Proteins co-purifying with FLAG-tagged MSL2 in cultured Drosophila virilis cells

MSL2 is a subunit of the dosage compensation complex, which binds the single X chromosome of male flies and roughly doubles its transcription. Together with MSL1, MSL3, the acetyltransferase MOF and the non-coding roX RNAs, it finds X-linked sites. Here FLAG-tagged D. virilis MSL2 was pulled down with anti-FLAG beads from cultured D. virilis cells and compared with pull-downs from cells expressing the FLAG tag alone.

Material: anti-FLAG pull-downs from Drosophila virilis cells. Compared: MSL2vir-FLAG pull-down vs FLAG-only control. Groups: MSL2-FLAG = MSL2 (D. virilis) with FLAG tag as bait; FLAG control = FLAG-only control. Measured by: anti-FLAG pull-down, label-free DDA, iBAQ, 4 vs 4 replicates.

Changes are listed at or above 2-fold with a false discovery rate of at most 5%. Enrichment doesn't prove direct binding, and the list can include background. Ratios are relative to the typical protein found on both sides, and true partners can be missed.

Of 254 proteins compared, 58 were enriched.

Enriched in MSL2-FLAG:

| Gene name | Name | Fold change | q |
| --- | --- | --- | --- |
| msl-2 | Msl-2, isoform A | 11000x | 1e-10 |
| GJ23573 | Tubulin beta chain | 130x | 7e-06 |
| GJ10887 | Uncharacterized protein | 110x | 3e-06 |
| GJ19298 | RNA helicase | 97x | 0.0002 |
| GJ24568 | Tubulin alpha chain | 83x | 7e-06 |
| GJ21592 | Tubulin beta chain | 63x | 1e-05 |
| Hsp68b | Heat shock protein 68b | 38x | 3e-05 |
| GJ23507 | AAA+ ATPase domain-containing protein | 37x | 0.002 |
| GJ20466 | Tubulin beta chain | 29x | 1e-05 |
| GJ17510 | Uncharacterized protein, isoform C | 24x | 0.001 |
| GJ19758 | Guanylate kinase-associated protein mars | 16x | 0.0001 |
| GJ16781 | Endoplasmic reticulum chaperone BIP | 16x | 0.0004 |
| GJ14541 | Uncharacterized protein, isoform A | 14x | 4e-05 |
| GJ15640 | Heat shock protein 60 | 13x | 0.001 |
| GJ23202 | Heat shock 70 kDa protein cognate 4 | 13x | 3e-06 |
| Dvir\Dref | Dref | 12x | 0.001 |
| GJ16535 | Nuclear pore complex protein Nup205 | 12x | 0.0003 |
| GJ22050 | ATP synthase subunit alpha | 12x | 0.0004 |
| RpS3A | Small ribosomal subunit protein eS1 | 11x | 0.001 |
| GJ22835 | Nucleolar protein 56 | 9.6x | 0.0006 |
| GJ16378 | Uncharacterized protein | 9x | 0.008 |
| GJ18264 | Ribosomal RNA processing protein 1 homolog | 8.7x | 0.002 |
| GJ13378 | Exonuclease domain-containing protein | 8.6x | 0.004 |
| GJ15782 | ADP/ATP translocase | 8.6x | 0.007 |
| GJ22457 | LEM domain-containing protein | 6.8x | 0.004 |
| GJ19398 | ATP synthase F(1) complex subunit delta, mitochondrial | 6.4x | 0.05 |
| GJ18661 | 40S ribosomal protein S14a | 6.2x | 5e-05 |
| ATPsyn-beta | ATP synthase subunit beta | 6x | 0.003 |
| GJ20899 | Nucleolar GTP-binding protein 2 | 5.7x | 0.004 |
| GJ21690 | rRNA 2'-O-methyltransferase fibrillarin | 5.4x | 2e-05 |
| GJ19961 | Heat shock 70 kDa protein cognate 5 | 5.3x | 0.005 |
| GJ13428 | Ribosomal protein eL8/eL30/eS12/Gadd45 domain-containing protein | 5x | 0.02 |
| GJ14297 | Uncharacterized protein, isoform B | 5x | 0.04 |
| GJ23050 | RRM domain-containing protein | 4.9x | 0.005 |
| GJ17567 | Nucleolar protein 58 | 4.9x | 0.0004 |
| GJ19678 | Uncharacterized protein, isoform B | 4x | 0.007 |
| GJ17926 | Cytokine-like nuclear factor N-PAC | 3.7x | 0.02 |
| GJ14299 | HDAg domain-containing protein | 3.5x | 0.03 |
| GJ18881 | Uncharacterized protein, isoform A | 3.1x | 0.02 |
| GJ20512 | Protein transport protein Sec61 subunit beta | 3.1x | 0.03 |
| GJ24715 | E3 SUMO-protein ligase RanBP2 | 3x | 0.05 |
| GJ13462 | 40S ribosomal protein S4 | 2.9x | 0.02 |
| GJ17887 | Elongation factor 1-alpha | 2.7x | 0.007 |
| GJ17786 | Splicing factor 3B subunit 1 | 2.7x | 0.05 |
| GJ21931 | Uncharacterized protein | 2.5x | 0.01 |
| GJ13954 | Probable ATP-dependent RNA helicase DDX52 | 2.5x | 0.03 |
| GJ21555 | Small ribosomal subunit protein uS17 | 2.2x | 0.007 |
| GJ21938 | Small ribosomal subunit protein uS9 | 2.1x | 0.02 |
| GJ15958 | ELYS-like domain-containing protein | 2.1x | 0.008 |

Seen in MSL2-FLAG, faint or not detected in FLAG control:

| Gene | Name | Replicates detected |
| --- | --- | --- |
| GJ11309 | Heat shock 70 kDa protein cognate 1 | 4/4 |
| GJ15143 | Uncharacterized protein, isoform A | 4/4 |
| GJ10422 | Uncharacterized protein | 4/4 |
| GJ15970 | Uncharacterized protein, isoform B | 4/4 |
| msl-3 | Male lethal 3 | 4/4 |
| GJ21249 | NADH dehydrogenase [ubiquinone] 1 alpha subcomplex subunit 8 | 4/4 |
| GJ24502 | procollagen-proline 4-dioxygenase | 4/4 |
| GJ23197 | CAF17 C-terminal domain-containing protein | 4/4 |
| GJ17504 | cysteine desulfurase | 4/4 |

MSL3, a core subunit of the dosage compensation complex, was found only in the MSL2 pull-downs. Many other enriched proteins are chaperones (Hsp68b, Hsc70-4, BiP, Hsp60), tubulins, or nucleolar and ribosomal proteins such as Nop56 and Nop58. Such proteins often co-purify with overexpressed tagged baits and need not be specific partners of the complex.